## OEP24 (Outer envelope pore protein 24, chloroplastic), Oryza sativa

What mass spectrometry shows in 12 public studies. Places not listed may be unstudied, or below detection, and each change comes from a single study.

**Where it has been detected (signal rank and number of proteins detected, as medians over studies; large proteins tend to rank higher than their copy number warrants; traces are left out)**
- leaf (Oryza sativa with Magnaporthe oryzae)  no. 220 of 2300 (1 study)
- leaf  no. 470 of 6200 (7 studies, 240 to 1400)
- cultured cells  no. 340 of 1900 (1 study)
- seed  no. 620 of 6000 (1 study)
- shoot  no. 820 of 4300 (1 study)
- shoot (Oryza sativa with Rhizoctonia solani)  no. 820 of 4300 (1 study)
- anther  no. 710 of 1700 (1 study)
- seedling  no. 1400 of 4200 (1 study)

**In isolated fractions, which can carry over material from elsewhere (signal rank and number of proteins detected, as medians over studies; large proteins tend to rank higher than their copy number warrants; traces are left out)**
- chloroplasts, membranes  no. 95 of 440 (1 study)
- shoot, extracellular vesicles (Oryza sativa with Rhizoctonia solani)  no. 570 of 3300 (1 study)
- shoot, extracellular vesicles  no. 830 of 3900 (1 study)